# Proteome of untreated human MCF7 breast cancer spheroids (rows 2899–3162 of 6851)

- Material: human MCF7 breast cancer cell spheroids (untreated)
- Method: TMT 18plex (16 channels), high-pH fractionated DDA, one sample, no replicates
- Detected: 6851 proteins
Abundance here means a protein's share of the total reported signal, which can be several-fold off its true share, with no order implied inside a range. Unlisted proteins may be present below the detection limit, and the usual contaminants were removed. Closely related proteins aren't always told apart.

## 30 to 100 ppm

- ACOT8
- ACOX3
- ACYP2
- AGPAT3
- AIF1L
- ALDH1B1
- ANKRD17
- ANKRD28
- ANXA9
- APOL2
- ARHGEF7
- ATG7
- ATG9A
- ATP5F1EP2
- ATP6V1G1
- BCAM
- BCS1L
- BID
- BNIP1
- BOD1L1
- BRD8
- BRIX1
- BYSL
- C11orf54
- C1QBP
- CAPN7
- CASP8
- CBR3
- CBX4
- CCNK
- CD151
- CD2BP2
- CDC16
- CDK16
- CDK5
- CDK9
- CDKN2AIP
- CEP55
- CFAP36
- CHMP6
- CHRAC1
- CKMT1A
- CLMN
- CNNM4
- COA3
- COA7
- COASY
- COMMD4
- DCAF1
- DDX10
- DLG5
- DLGAP5
- DNPH1
- DNTTIP2
- DOCK5
- DPAGT1
- DUSP12
- DUSP23
- DVL2
- EHHADH
- EIF2B3
- EML1
- ENDOD1
- ENPP1
- ENSEMBL:ENSBTAP00000032840 ((Bos taurus) similar to apolipoprotein B, partial)
- EPHA2
- ERAL1
- EXOC6
- EXOSC7
- FAM114A2
- FAM120B
- FAM120C
- FAM174B
- FAM3C
- FANCD2
- FHL2
- FNBP4
- FYTTD1
- GABARAP
- GALNT1
- GBP2
- GCC1
- GCDH
- GNB1
- GOLIM4
- GOSR2
- GPT2
- GSK3B
- GTF2A2
- GTF2H4
- GTF3C3
- GYG1
- H2AZ2
- HSCB
- ICMT
- IKBKB
- INPP4B
- IRF2BP2
- ITPA
- KCMF1
- KCTD3
- KIAA1143
- KIF13A
- KIF15
- KPNA1
- LCLAT1
- LCMT1
- LMAN2L
- LPIN3
- LSM7
- MAP7D1
- MBD2
- MGST3
- MIDEAS
- MORF4L1
- MPG
- MRFAP1
- MRPL15
- MRPL2
- MRPS15
- MRPS25
- MRPS33
- MTX2
- NAE1
- NAGLU
- NCBP3
- NCOR2
- NDUFC2
- NDUFS8
- NOC4L
- NOP53
- NRBP1
- NT5C
- NT5E
- NTPCR
- NUBP2
- NUMB
- OARD1
- OTUD7B
- PACSIN1
- PALLD
- PARG
- PARN
- PATL1
- PBK
- PDCL3
- PELP1
- PEPD
- PEX16
- PEX19
- PFDN1
- PFKFB2
- PGM2L1
- PHF14
- PHKB
- PHLDA2
- PIP4K2B
- PLEKHA6
- POFUT2
- POLR1A
- POLR1B
- POLR1E
- POM121
- PPIE
- PPP1R18
- PPP1R8
- PRC1
- PRDX4
- PREB
- PRKRIP1
- PRMT6
- PRPF39
- PRRC2B
- PSMF1
- PYCR1
- QPCTL
- RAB3D
- RABAC1
- RALA
- RALGAPB
- RAMAC
- RAP1A
- RDH14
- RER1
- RETREG3
- REXO2
- RFT1
- RHPN2
- RINT1
- RMND1
- RNASEH2A
- RNASET2
- RPA2
- RPLP1
- RPRD2
- RRAGC
- SAMD4B
- SCAMP4
- SCARB1
- SCCPDH
- SDF2L1
- SDHAF2
- SEMA4B
- SEPHS1
- SETDB1
- SKIC8
- SLC2A1
- SLC35E1
- SLC38A10
- SLC38A2
- SLC39A11
- SLC4A7
- SMPD4
- SNF8
- SNRPD1
- SNRPD3
- SNX17
- SPART
- SPECC1
- STRIP1
- SULT1A1
- SUMF2
- SUMO3
- SURF1
- SYNRG
- TAOK2
- TAP2
- TBC1D10B
- TBC1D13
- TCEAL1
- THOC6
- TIMM17B
- TK1
- TMCO1
- TMED3
- TMED5
- TMEM179B
- TMEM263
- TMT1B
- TOLLIP
- TOM1
- TOR1AIP2
- TP53I11
- TRAF2
- TRAPPC10
- TRAPPC5
- TRAPPC8
- TRMT112
- TSC2
- UBR2
- UNG
- UTP20
- VAMP3
- VPS35L
- VPS36
- VPS39
- WAPL
- WARS2
- WDR48
- WTAP
- XRN1
- ZC2HC1A
- ZFYVE16
- ZNF326